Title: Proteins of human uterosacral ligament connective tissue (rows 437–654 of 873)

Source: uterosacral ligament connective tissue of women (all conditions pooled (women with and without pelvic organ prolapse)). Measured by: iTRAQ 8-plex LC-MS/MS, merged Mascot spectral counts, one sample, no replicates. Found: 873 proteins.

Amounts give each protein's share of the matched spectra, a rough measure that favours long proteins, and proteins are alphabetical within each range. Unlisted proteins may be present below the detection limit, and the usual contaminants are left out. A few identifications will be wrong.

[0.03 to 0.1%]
- ACTR2 (Actin-related protein 2)
- ADH5 (Alcohol dehydrogenase class-3)
- ALDH1B1 (Aldehyde dehydrogenase X, mitochondrial)
- ALDH9A1 (4-trimethylaminobutyraldehyde dehydrogenase)
- ARPC4 (Actin-related protein 2/3 complex subunit 4)
- BCAP31 (B-cell receptor-associated protein 31)
- CCT7 (T-complex protein 1 subunit eta)
- CS (Citrate synthase, mitochondrial)
- DLST (Dihydrolipoyllysine-residue succinyltransferase component of 2-oxoglutarate dehydrogenase complex, mitochondrial)
- ENSP00000223836.10 (adenylate kinase 1)
- ENSP00000306253.8 (inositol 1,4,5-trisphosphate receptor type 1)
- ENSP00000346046.5 (ribosomal protein S17)
- ENSP00000354791.3 (dynactin subunit 1)
- ENSP00000361283.3 (ribosomal protein S8)
- ENSP00000378392.2 (prosaposin)
- ENSP00000397482.1 (sorbin and SH3 domain containing 2)
- FLOT2 (Flotillin-2)
- GNA13 (Guanine nucleotide-binding protein subunit alpha-13)
- GSTM2 (Glutathione S-transferase Mu 2)
- KPNB1 (Importin subunit beta-1)
- MAOB (Amine oxidase [flavin-containing] B)
- MAP4 (Microtubule-associated protein 4)
- NDUFS3 (NADH dehydrogenase [ubiquinone] iron-sulfur protein 3, mitochondrial)
- NONO (Non-POU domain-containing octamer-binding protein)
- NUMA1 (Nuclear mitotic apparatus protein 1)
- OGDH (2-oxoglutarate dehydrogenase complex component E1)
- PARK7 (Parkinson disease protein 7)
- PDCD6IP (Programmed cell death 6-interacting protein)
- PLS3 (Plastin-3)
- PTGIS (Prostacyclin synthase)
- RPL12 (Large ribosomal subunit protein uL11)
- RPL9 (Large ribosomal subunit protein uL6)
- RPS19 (Small ribosomal subunit protein eS19)
- RPS2 (Small ribosomal subunit protein uS5)
- S100A13 (Protein S100-A13)
- S100A6 (Protein S100-A6)
- SH3BGRL (Adapter SH3BGRL)
- SUCLG2 (Succinate--CoA ligase [GDP-forming] subunit beta, mitochondrial)
- TGFB1I1 (Transforming growth factor beta-1-induced transcript 1 protein)
- TXNDC5 (Thioredoxin domain-containing protein 5)
- VWA1 (von Willebrand factor A domain-containing protein 1)

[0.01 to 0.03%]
- ACO1 (Cytoplasmic aconitate hydratase)
- ACTR1A (Alpha-centractin)
- ADD3 (Gamma-adducin)
- AGRN (Agrin)
- AIFM1 (Apoptosis-inducing factor 1, mitochondrial)
- AKAP12 (A-kinase anchor protein 12)
- ALDH2 (Aldehyde dehydrogenase, mitochondrial)
- ALDH3A2 (Aldehyde dehydrogenase family 3 member A2)
- ANXA3 (Annexin A3)
- AP2M1 (AP-2 complex subunit mu)
- APMAP (Adipocyte plasma membrane-associated protein)
- APOA4 (Apolipoprotein A-IV)
- ATIC (Bifunctional purine biosynthesis protein ATIC)
- ATP5PB (ATP synthase peripheral stalk subunit b, mitochondrial)
- ATP6V1A (V-type proton ATPase catalytic subunit A)
- C1S (Complement C1s subcomponent)
- C5 (Complement C5)
- CAPZA2 (F-actin-capping protein subunit alpha-2)
- CBR1 (Carbonyl reductase [NADPH] 1)
- CCT4 (T-complex protein 1 subunit delta)
- CFI (Complement factor I)
- CLEC3B (Tetranectin)
- CNTN1 (Contactin-1)
- COL28A1 (Collagen alpha-1(XXVIII) chain)
- COL3A1 (Collagen alpha-1(III) chain)
- COL4A1 (Collagen alpha-1(IV) chain)
- COPA (Coatomer subunit alpha)
- COPG1 (Coatomer subunit gamma-1)
- CSTB (Cystatin-B)
- CTNNA1 (Catenin alpha-1)
- DCTN2 (Dynactin subunit 2)
- DHX15 (ATP-dependent RNA helicase DHX15)
- DHX9 (ATP-dependent RNA helicase A)
- DNM1L (Dynamin-1-like protein)
- ECHS1 (Enoyl-CoA hydratase, mitochondrial)
- EIF5A (Eukaryotic translation initiation factor 5A-1)
- ENO2 (Gamma-enolase)
- ENSP00000084795.5 (ribosomal protein L18)
- ENSP00000251527.5 (extended synaptotagmin 2)
- ENSP00000300933.3 (tropomyosin 4)
- ENSP00000313967.6 (complement C1q B chain)
- ENSP00000317257.5 (copine 1)
- ENSP00000327539.6 (heterogeneous nuclear ribonucleoprotein H1)
- ENSP00000337222.3 (myeloid associated differentiation marker)
- ENSP00000338358.5 (serpin family B member 6)
- ENSP00000352143.6 (RPL17-C18orf32 readthrough)
- ENSP00000356858.1 (microsomal glutathione S-transferase 3)
- ENSP00000364188.3 (dolichyl-diphosphooligosaccharide--protein glycosyltransferase non-catalytic subunit)
- ENSP00000367923.3 (succinate-CoA ligase ADP-forming beta subunit)
- ENSP00000376174.3 (RAN, member RAS oncogene family)
- ENSP00000376889.2 (NME1-NME2 readthrough)
- ENSP00000382840.2 (DEAD-box helicase 3, X-linked)
- ENSP00000384315.4 (tropomyosin 1)
- ENSP00000438615.2 (complement C1r)
- ENSP00000470059.1
- ENSP00000479032.1 (immunoglobulin kappa variable 1-33)
- ENSP00000480035.1 (immunoglobulin heavy variable 3-72)
- ENSP00000492994.1 (phosphoglycerate dehydrogenase)
- ENTPD1 (Ectonucleoside triphosphate diphosphohydrolase 1)
- EZR (Ezrin)
- FBLN2 (Fibulin-2)
- FH (Fumarate hydratase, mitochondrial)
- FLOT1 (Flotillin-1)
- FSCN1 (Fascin)
- FTH1 (Ferritin heavy chain)
- FTL (Ferritin light chain)
- GCN1 (Stalled ribosome sensor GCN1)
- GDI1 (Rab GDP dissociation inhibitor alpha)
- GNA11 (Guanine nucleotide-binding protein subunit alpha-11)
- GNAI3 (Guanine nucleotide-binding protein G(i) subunit alpha-3)
- GPX3 (Glutathione peroxidase 3)
- GSTM4 (Glutathione S-transferase Mu 4)
- GYG1 (Glycogenin-1)
- H1-10 (Histone H1.10)
- H2AZ1 (Histone H2A.Z)
- HEXB (Beta-hexosaminidase subunit beta)
- HNRNPM (Heterogeneous nuclear ribonucleoprotein M)
- HNRNPR (Heterogeneous nuclear ribonucleoprotein R)
- HNRNPU (Heterogeneous nuclear ribonucleoprotein U)
- HRG (Histidine-rich glycoprotein)
- HSD17B10 (3-hydroxyacyl-CoA dehydrogenase type-2)
- HSD17B12 (Very-long-chain 3-oxoacyl-CoA reductase)
- HSPA4 (Heat shock 70 kDa protein 4)
- HSPE1 (10 kDa heat shock protein, mitochondrial)
- IGKV2D-26 (Immunoglobulin kappa variable 2D-26)
- IGKV3D-20 (Immunoglobulin kappa variable 3D-20)
- ILF2 (Interleukin enhancer-binding factor 2)
- IPO5 (Importin-5)
- ITGA7 (Integrin alpha-7)
- ITGB4 (Integrin beta-4)
- ITIH2 (Inter-alpha-trypsin inhibitor heavy chain H2)
- JCHAIN (Immunoglobulin J chain)
- KIF5B (Kinesin-1 heavy chain)
- LASP1 (LIM and SH3 domain protein 1)
- LIMS1 (LIM and senescent cell antigen-like-containing domain protein 1)
- LMNB1 (Lamin-B1)
- LRPPRC (Leucine-rich PPR motif-containing protein, mitochondrial)
- MARCKS (Myristoylated alanine-rich C-kinase substrate)
- MRC2 (C-type mannose receptor 2)
- NAP1L4 (Nucleosome assembly protein 1-like 4)
- NAPA (Alpha-soluble NSF attachment protein)
- NCAM1 (Neural cell adhesion molecule 1)
- NCKAP1 (Nck-associated protein 1)
- NDRG1 (Protein NDRG1)
- NDUFA9 (NADH dehydrogenase [ubiquinone] 1 alpha subcomplex subunit 9, mitochondrial)
- OLA1 (Obg-like ATPase 1)
- PCBP1 (Poly(rC)-binding protein 1)
- PCBP2 (Poly(rC)-binding protein 2)
- PDHB (Pyruvate dehydrogenase E1 component subunit beta, mitochondrial)
- PDLIM1 (PDZ and LIM domain protein 1)
- PDLIM3 (PDZ and LIM domain protein 3)
- PF4 (Platelet factor 4)
- PGM1 (Phosphoglucomutase-1)
- PPP1R12A (Protein phosphatase 1 regulatory subunit 12A)
- PRKAR2A (cAMP-dependent protein kinase type II-alpha regulatory subunit)
- PRKCA (Protein kinase C alpha type)
- PSMA1 (Proteasome subunit alpha type-1)
- PSMA4 (Proteasome subunit alpha type-4)
- PSMA5 (Proteasome subunit alpha type-5)
- PSMA6 (Proteasome subunit alpha type-6)
- PSME1 (Proteasome activator complex subunit 1)
- PSME2 (Proteasome activator complex subunit 2)
- PURA (Transcriptional activator protein Pur-alpha)
- RAB10 (Ras-related protein Rab-10)
- RAB11A (Ras-related protein Rab-11A)
- RAB1B (Ras-related protein Rab-1B)
- RAB5C (Ras-related protein Rab-5C)
- RAB6A (Ras-related protein Rab-6A)
- RAC1 (Ras-related C3 botulinum toxin substrate 1)
- RAD23B (UV excision repair protein RAD23 homolog B)
- RARS1 (Arginine--tRNA ligase, cytoplasmic)
- RBMX (RNA-binding motif protein, X chromosome)
- RECQL (ATP-dependent DNA helicase Q1)
- REEP5 (Receptor expression-enhancing protein 5)
- RO60 (RNA-binding protein RO60)
- RPL13 (Large ribosomal subunit protein eL13)
- RPL13A (Large ribosomal subunit protein uL13)
- RPL14 (Large ribosomal subunit protein eL14)
- RPL6 (Large ribosomal subunit protein eL6)
- RPL7 (Large ribosomal subunit protein uL30)
- RPS12 (Small ribosomal subunit protein eS12)
- RPS18 (Small ribosomal subunit protein uS13)
- RPS25 (Small ribosomal subunit protein eS25)
- RPS9 (Small ribosomal subunit protein uS4)
- S100A16 (Protein S100-A16)
- S100A4 (Protein S100-A4)
- SAR1A (Small COPII coat GTPase SAR1A)
- SEC23A (Protein transport protein Sec23A)
- SEPTIN7 (Septin-7)
- SERPINA5 (Plasma serine protease inhibitor)
- SERPINB1 (Leukocyte elastase inhibitor)
- SERPINF2 (Alpha-2-antiplasmin)
- SFPQ (Splicing factor, proline- and glutamine-rich)
- SFRP1 (Secreted frizzled-related protein 1)
- SGCD (Delta-sarcoglycan)
- SKP1 (S-phase kinase-associated protein 1)
- SLC25A12 (Electrogenic aspartate/glutamate antiporter SLC25A12, mitochondrial)
- SLC25A3 (Solute carrier family 25 member 3)
- SNX9 (Sorting nexin-9)
- STOML2 (Stomatin-like protein 2, mitochondrial)
- SUN2 (SUN domain-containing protein 2)
- SYPL1 (Synaptophysin-like protein 1)
- TCP1 (T-complex protein 1 subunit alpha)
- TES (Testin)
- TMED10 (Transmembrane emp24 domain-containing protein 10)
- TMT1A (Thiol S-methyltransferase TMT1A)
- TPPP3 (Tubulin polymerization-promoting protein family member 3)
- TUBB6 (Tubulin beta-6 chain)
- UBE2L3 (Ubiquitin-conjugating enzyme E2 L3)
- UBE2N (Ubiquitin-conjugating enzyme E2 N)
- UBE2V2 (Ubiquitin-conjugating enzyme E2 variant 2)
- UQCRC1 (Cytochrome b-c1 complex subunit 1, mitochondrial)
- VAT1 (Synaptic vesicle membrane protein VAT-1 homolog)
- VCAN (Versican core protein)
- XPO1 (Exportin-1)
- YARS1 (Tyrosine--tRNA ligase, cytoplasmic)
- YWHAH (14-3-3 protein eta)